== Lipase maturation factor (CELE_K11G12.6) in Caenorhabditis elegans ==

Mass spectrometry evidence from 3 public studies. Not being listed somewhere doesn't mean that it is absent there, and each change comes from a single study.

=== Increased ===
- ufd-3 mutant vs wild type — whole Caenorhabditis elegans worms — 1.7x (n=3)

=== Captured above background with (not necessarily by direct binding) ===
- SUTU-7::TurboID pull-down vs rab-3 promoter TurboID control pull-down — streptavidin pull-downs from whole-worm lysates of Caenorhabditis elegans — quantified only in SUTU-7 TurboID (n=3)
- SUTU-7::TurboID pull-down vs SEC-61.B TurboID control — streptavidin pull-downs of biotinylated proteins from whole L4/young adult Caenorhabditis elegans MP3 strain — 2.5x (n=3)